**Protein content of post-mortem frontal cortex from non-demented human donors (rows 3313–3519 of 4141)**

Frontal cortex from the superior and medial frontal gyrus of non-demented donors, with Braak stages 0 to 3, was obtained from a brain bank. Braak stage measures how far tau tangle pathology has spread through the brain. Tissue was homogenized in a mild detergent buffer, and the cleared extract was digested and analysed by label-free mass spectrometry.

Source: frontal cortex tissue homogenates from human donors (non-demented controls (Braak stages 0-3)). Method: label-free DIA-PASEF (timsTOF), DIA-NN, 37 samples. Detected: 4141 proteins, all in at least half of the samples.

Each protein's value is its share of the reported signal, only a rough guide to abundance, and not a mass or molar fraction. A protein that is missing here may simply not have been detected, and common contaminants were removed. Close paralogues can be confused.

| Symbol | Protein name | Amount (ppm) | Found in |
| --- | --- | --- | --- |
| GJB6 | Gap junction beta-6 protein | 20 | 37/37 |
| EIF3H | Eukaryotic translation initiation factor 3 subunit H | 20 | 37/37 |
| TBRG4 | FAST kinase domain-containing protein 4 | 20 | 36/37 |
| SPINT2 | Kunitz-type protease inhibitor 2 | 20 | 37/37 |
| SLC27A1 | Long-chain fatty acid transport protein 1 | 20 | 35/37 |
| HLA-DRA | HLA class II histocompatibility antigen, DR alpha chain | 20 | 37/37 |
| FCGR1BP | Putative high affinity immunoglobulin gamma Fc receptor IB | 20 | 25/37 |
| SAMHD1 | Deoxynucleoside triphosphate triphosphohydrolase SAMHD1 | 20 | 36/37 |
| CTNNBL1 | Beta-catenin-like protein 1 | 20 | 34/37 |
| KPNA6 | Importin subunit alpha-7 | 20 | 37/37 |
| OPTN | Optineurin | 20 | 37/37 |
| CTSH | Pro-cathepsin H | 20 | 37/37 |
| HLA-B | HLA class I histocompatibility antigen, B alpha chain | 20 | 37/37 |
| CD5L | CD5 antigen-like | 20 | 34/37 |
| LINGO2 | Leucine-rich repeat and immunoglobulin-like domain-containing nogo receptor-interacting protein 2 | 20 | 37/37 |
| CTNND1 | Catenin delta-1 | 20 | 37/37 |
| NEU3 | Sialidase-3 | 20 | 37/37 |
| CYBB | NADPH oxidase 2 | 20 | 36/37 |
| VPS51 | Vacuolar protein sorting-associated protein 51 homolog | 20 | 37/37 |
| KCNJ3 | G protein-activated inward rectifier potassium channel 1 | 20 | 37/37 |
| SLC25A40 | Mitochondrial glutathione transporter SLC25A40 | 20 | 37/37 |
| DPY30 | Protein dpy-30 homolog | 20 | 30/37 |
| IGHV3-23/IGHV3-30/IGHV3-30-5 | Immunoglobulin heavy variable 3-23 | 20 | 30/37 |
| RRBP1 | Ribosome-binding protein 1 | 20 | 37/37 |
| SLC25A13 | Electrogenic aspartate/glutamate antiporter SLC25A13, mitochondrial | 20 | 37/37 |
| VPS11 | Vacuolar protein sorting-associated protein 11 homolog | 20 | 36/37 |
| TPD52L1 | Tumor protein D53 | 20 | 37/37 |
| CACNA2D3 | Voltage-dependent calcium channel subunit alpha-2/delta-3 | 20 | 35/37 |
| TRA2B | Transformer-2 protein homolog beta | 20 | 37/37 |
| DOCK5 | Dedicator of cytokinesis protein 5 | 20 | 37/37 |
| OSGEP | tRNA N6-adenosine threonylcarbamoyltransferase | 20 | 37/37 |
| EIF2B1 | Translation initiation factor eIF2B subunit alpha | 20 | 37/37 |
| HCN1 | Potassium/sodium hyperpolarization-activated cyclic nucleotide-gated channel 1 | 20 | 37/37 |
| VASN | Vasorin | 20 | 37/37 |
| TOR1AIP1 | Torsin-1A-interacting protein 1 | 20 | 37/37 |
| SBF2 | Myotubularin-related protein 13 | 20 | 35/37 |
| BACE1 | Beta-secretase 1 | 20 | 37/37 |
| UBTD2 | Ubiquitin domain-containing protein 2 | 20 | 37/37 |
| HLA-DRB1 | HLA class II histocompatibility antigen, DRB1 beta chain | 20 | 37/37 |
| TNIK | TRAF2 and NCK-interacting protein kinase | 20 | 37/37 |
| HECTD3 | E3 ubiquitin-protein ligase HECTD3 | 20 | 37/37 |
| UFM1 | Ubiquitin-fold modifier 1 | 20 | 37/37 |
| SURF1 | Surfeit locus protein 1 | 20 | 34/37 |
| RABEPK | Rab9 effector protein with kelch motifs | 20 | 37/37 |
| USP4 | Ubiquitin carboxyl-terminal hydrolase 4 | 20 | 35/37 |
| AGO3 | Protein argonaute-3 | 20 | 37/37 |
| HLA-C | HLA class I histocompatibility antigen, C alpha chain | 20 | 36/37 |
| RAB24 | Ras-related protein Rab-24 | 20 | 37/37 |
| SMPD1 | Sphingomyelin phosphodiesterase | 20 | 37/37 |
| PIGK | GPI-anchor transamidase | 20 | 36/37 |
| BAALC | Brain and acute leukemia cytoplasmic protein | 20 | 37/37 |
| ADCK5 | Uncharacterized aarF domain-containing protein kinase 5 | 20 | 37/37 |
| BOLA1 | BolA-like protein 1 | 20 | 37/37 |
| ITGB4 | Integrin beta-4 | 20 | 37/37 |
| RPL13A | Large ribosomal subunit protein uL13 | 20 | 37/37 |
| GRM5 | Metabotropic glutamate receptor 5 | 20 | 37/37 |
| SGSH | N-sulphoglucosamine sulphohydrolase | 19 | 37/37 |
| DAAM2 | Disheveled-associated activator of morphogenesis 2 | 19 | 36/37 |
| NBEA | Neurobeachin | 19 | 36/37 |
| MFF | Mitochondrial fission factor | 19 | 37/37 |
| TOR1AIP2 | Torsin-1A-interacting protein 2 | 19 | 37/37 |
| EML1 | Echinoderm microtubule-associated protein-like 1 | 19 | 37/37 |
| NUP54 | Nucleoporin p54 | 19 | 37/37 |
| TMEM186 | Transmembrane protein 186 | 19 | 37/37 |
| SAE1 | SUMO-activating enzyme subunit 1 | 19 | 37/37 |
| CA5B | Carbonic anhydrase 5B, mitochondrial | 19 | 37/37 |
| UQCC3 | Ubiquinol-cytochrome-c reductase complex assembly factor 3 | 19 | 30/37 |
| PHAF1 | Phagosome assembly factor 1 | 19 | 33/37 |
| FLNC | Filamin-C | 19 | 37/37 |
| SGCE | Epsilon-sarcoglycan | 19 | 37/37 |
| SV2C | Synaptic vesicle glycoprotein 2C | 19 | 34/37 |
| ERC2 | ERC protein 2 | 19 | 37/37 |
| LDB3 | LIM domain-binding protein 3 | 19 | 37/37 |
| MIPEP | Mitochondrial intermediate peptidase | 19 | 33/37 |
| AIMP2 | Aminoacyl tRNA synthase complex-interacting multifunctional protein 2 | 19 | 37/37 |
| GCHFR | GTP cyclohydrolase 1 feedback regulatory protein | 19 | 37/37 |
| DNAJC8 | DnaJ homolog subfamily C member 8 | 19 | 37/37 |
| SF1 | Splicing factor 1 | 19 | 37/37 |
| CES1 | Liver carboxylesterase 1 | 19 | 34/37 |
| CDC42BPB | Serine/threonine-protein kinase MRCK beta | 19 | 34/37 |
| BCL2L1 | Bcl-2-like protein 1 | 19 | 36/37 |
| TRPV2 | Transient receptor potential cation channel subfamily V member 2 | 19 | 37/37 |
| MT-ND5 | NADH-ubiquinone oxidoreductase chain 5 | 19 | 37/37 |
| SRSF11 | Serine/arginine-rich splicing factor 11 | 19 | 37/37 |
| LRSAM1 | E3 ubiquitin-protein ligase LRSAM1 | 19 | 37/37 |
| RPL38 | Large ribosomal subunit protein eL38 | 19 | 37/37 |
| ARHGDIB | Rho GDP-dissociation inhibitor 2 | 19 | 37/37 |
| PLA2G4B | Cytosolic phospholipase A2 beta | 19 | 37/37 |
| PRRC2C | Protein PRRC2C | 19 | 37/37 |
| NICOL1 | NELL2-interacting cell ontogeny regulator 1 | 19 | 37/37 |
| LARP1 | La-related protein 1 | 19 | 37/37 |
| MYOF | Myoferlin | 19 | 37/37 |
| CHKB | Choline/ethanolamine kinase | 19 | 37/37 |
| FAM107A | Actin-associated protein FAM107A | 19 | 37/37 |
| GSK3B | Glycogen synthase kinase-3 beta | 19 | 37/37 |
| ANKRD29 | Ankyrin repeat domain-containing protein 29 | 19 | 37/37 |
| MBOAT7 | Membrane-bound acylglycerophosphatidylinositol O-acyltransferase MBOAT7 | 19 | 37/37 |
| ANO6 | Anoctamin-6 | 19 | 37/37 |
| NUDT18 | 8-oxo-dGDP phosphatase NUDT18 | 19 | 37/37 |
| COMMD6 | COMM domain-containing protein 6 | 19 | 37/37 |
| USP11 | Ubiquitin carboxyl-terminal hydrolase 11 | 19 | 34/37 |
| SLC7A2 | Cationic amino acid transporter 2 | 19 | 35/37 |
| GABRB2 | Gamma-aminobutyric acid receptor subunit beta-2 | 19 | 37/37 |
| PUDP | Pseudouridine-5'-phosphatase | 18 | 37/37 |
| SRA1 | Steroid receptor RNA activator 1 | 18 | 37/37 |
| NOTCH1 | Neurogenic locus notch homolog protein 1 | 18 | 37/37 |
| USP47 | Ubiquitin carboxyl-terminal hydrolase 47 | 18 | 29/37 |
| MIOS | GATOR2 complex protein MIOS | 18 | 37/37 |
| CIAO3 | Cytosolic iron-sulfur assembly component 3 | 18 | 37/37 |
| SLC39A12 | Zinc transporter ZIP12 | 18 | 37/37 |
| USP8 | Ubiquitin carboxyl-terminal hydrolase 8 | 18 | 37/37 |
| SLC25A19 | Mitochondrial thiamine pyrophosphate carrier | 18 | 37/37 |
| ABHD11 | sn-1-specific diacylglycerol lipase ABHD11 | 18 | 36/37 |
| GLMN | Glomulin | 18 | 36/37 |
| THUMPD1 | THUMP domain-containing protein 1 | 18 | 37/37 |
| GMPR | GMP reductase 1 | 18 | 37/37 |
| CCZ1B/CCZ1 | Vacuolar fusion protein CCZ1 homolog B | 18 | 37/37 |
| GALK1 | Galactokinase | 18 | 37/37 |
| SRPK2 | SRSF protein kinase 2 | 18 | 37/37 |
| VPS33A | Vacuolar protein sorting-associated protein 33A | 18 | 37/37 |
| UBE2B | Ubiquitin-conjugating enzyme E2 B | 18 | 37/37 |
| FUCA1 | Tissue alpha-L-fucosidase | 18 | 33/37 |
| BCAS2 | Pre-mRNA-splicing factor SPF27 | 18 | 32/37 |
| NDUFAF1 | Complex I intermediate-associated protein 30, mitochondrial | 18 | 37/37 |
| CCAR1 | Cell division cycle and apoptosis regulator protein 1 | 18 | 36/37 |
| MXRA7 | Matrix-remodeling-associated protein 7 | 18 | 37/37 |
| ITIH4 | Inter-alpha-trypsin inhibitor heavy chain H4 | 18 | 37/37 |
| ALKBH4 | Alpha-ketoglutarate-dependent dioxygenase alkB homolog 4 | 18 | 35/37 |
| SRP72 | Signal recognition particle subunit SRP72 | 18 | 37/37 |
| FOCAD | Focadhesin | 18 | 37/37 |
| MAP6D1 | MAP6 domain-containing protein 1 | 18 | 36/37 |
| FA2H | Fatty acid 2-hydroxylase | 18 | 36/37 |
| CMC1 | COX assembly mitochondrial protein homolog | 18 | 37/37 |
| OTUD7B | OTU domain-containing protein 7B | 18 | 37/37 |
| GRN | Progranulin | 18 | 37/37 |
| DRG2 | Developmentally-regulated GTP-binding protein 2 | 18 | 36/37 |
| PARP4 | Protein mono-ADP-ribosyltransferase PARP4 | 18 | 36/37 |
| SYT12 | Synaptotagmin-12 | 18 | 36/37 |
| LTF | Lactotransferrin | 18 | 36/37 |
| PHKG1 | Phosphorylase b kinase gamma catalytic chain, skeletal muscle/heart isoform | 18 | 36/37 |
| RIC8A | Chaperone Ric-8A | 18 | 37/37 |
| HRG | Histidine-rich glycoprotein | 18 | 36/37 |
| SNAP23 | Synaptosomal-associated protein 23 | 18 | 37/37 |
| RMDN1 | Regulator of microtubule dynamics protein 1 | 18 | 37/37 |
| TNPO2 | Transportin-2 | 18 | 31/37 |
| TNS3 | Tensin-3 | 18 | 36/37 |
| STX16 | Syntaxin-16 | 18 | 37/37 |
| PI16 | Peptidase inhibitor 16 | 18 | 37/37 |
| PPOX | Protoporphyrinogen oxidase | 18 | 35/37 |
| SEC24B | Protein transport protein Sec24B | 18 | 35/37 |
| UBLCP1 | Ubiquitin-like domain-containing CTD phosphatase 1 | 18 | 35/37 |
| MGRN1 | E3 ubiquitin-protein ligase MGRN1 | 18 | 37/37 |
| TRIAP1 | TP53-regulated inhibitor of apoptosis 1 | 18 | 37/37 |
| C8orf82 | UPF0598 protein C8orf82 | 17 | 37/37 |
| RPS24 | Small ribosomal subunit protein eS24 | 17 | 36/37 |
| STT3B | Dolichyl-diphosphooligosaccharide--protein glycosyltransferase subunit STT3B | 17 | 37/37 |
| TAX1BP1 | Tax1-binding protein 1 | 17 | 37/37 |
| WASH3P/WASH2P | Putative WAS protein family homolog 3 | 17 | 36/37 |
| C1QTNF4 | Complement C1q tumor necrosis factor-related protein 4 | 17 | 37/37 |
| RTN4R | Reticulon-4 receptor | 17 | 37/37 |
| MRPL9 | Large ribosomal subunit protein bL9m | 17 | 36/37 |
| NCK1 | SH2/SH3 adapter protein NCK1 | 17 | 33/37 |
| CEP290 | Centrosomal protein of 290 kDa | 17 | 25/37 |
| MTFR1L | Mitochondrial fission regulator 1-like | 17 | 37/37 |
| OSBP2 | Oxysterol-binding protein 2 | 17 | 36/37 |
| CD109 | CD109 antigen | 17 | 37/37 |
| LCLAT1 | Lysocardiolipin acyltransferase 1 | 17 | 37/37 |
| HIKESHI | Protein Hikeshi | 17 | 37/37 |
| DGKE | Diacylglycerol kinase epsilon | 17 | 30/37 |
| SEC63 | Translocation protein SEC63 homolog | 17 | 37/37 |
| CRHBP | Corticotropin-releasing factor-binding protein | 17 | 36/37 |
| CPPED1 | Serine/threonine-protein phosphatase CPPED1 | 17 | 37/37 |
| FBXW9 | F-box/WD repeat-containing protein 9 | 17 | 37/37 |
| CD163 | Scavenger receptor cysteine-rich type 1 protein M130 | 17 | 37/37 |
| HID1 | Protein HID1 | 17 | 37/37 |
| RALBP1 | RalA-binding protein 1 | 17 | 33/37 |
| PCDH10 | Protocadherin-10 | 17 | 37/37 |
| ALS2 | Alsin | 17 | 37/37 |
| TIAM2 | Rho guanine nucleotide exchange factor TIAM2 | 17 | 37/37 |
| PCDH17 | Protocadherin-17 | 17 | 37/37 |
| PTPRE | Receptor-type tyrosine-protein phosphatase epsilon | 17 | 36/37 |
| CHN1 | N-chimaerin | 17 | 34/37 |
| FAM120B | Constitutive coactivator of peroxisome proliferator-activated receptor gamma | 17 | 34/37 |
| NUP93 | Nuclear pore complex protein Nup93 | 17 | 37/37 |
| ABCA8 | ABC-type organic anion transporter ABCA8 | 17 | 37/37 |
| TYW5 | tRNA wybutosine-synthesizing protein 5 | 17 | 31/37 |
| RBSN | Rabenosyn-5 | 17 | 34/37 |
| MRPS27 | Small ribosomal subunit protein mS27 | 17 | 25/37 |
| DHODH | Dihydroorotate dehydrogenase (quinone), mitochondrial | 17 | 37/37 |
| PIK3R1 | Phosphatidylinositol 3-kinase regulatory subunit alpha | 17 | 35/37 |
| MRPS26 | Small ribosomal subunit protein mS26 | 17 | 37/37 |
| HSPG2 | Basement membrane-specific heparan sulfate proteoglycan core protein | 17 | 37/37 |
| HNRNPM | Heterogeneous nuclear ribonucleoprotein M | 17 | 35/37 |
| KDM1A | Lysine-specific histone demethylase 1A | 17 | 36/37 |
| COMMD9 | COMM domain-containing protein 9 | 17 | 37/37 |
| RTKN | Rhotekin | 17 | 26/37 |
| CA8 | Carbonic anhydrase-related protein | 17 | 35/37 |
| TAX1BP3 | Tax1-binding protein 3 | 17 | 37/37 |
| C2CD2L | Phospholipid transfer protein C2CD2L | 17 | 37/37 |
| PHYKPL | 5-phosphohydroxy-L-lysine phospho-lyase | 17 | 37/37 |
| RPRD1B | Regulation of nuclear pre-mRNA domain-containing protein 1B | 17 | 36/37 |
| RGS7BP | Regulator of G-protein signaling 7-binding protein | 17 | 37/37 |
| PEX14 | Peroxisomal membrane protein PEX14 | 17 | 34/37 |
| PSME3 | Proteasome activator complex subunit 3 | 17 | 37/37 |
| PYCR3 | Pyrroline-5-carboxylate reductase 3 | 17 | 37/37 |
| PTPRC | Receptor-type tyrosine-protein phosphatase C | 17 | 37/37 |
| RPTOR | Regulatory-associated protein of mTOR | 17 | 33/37 |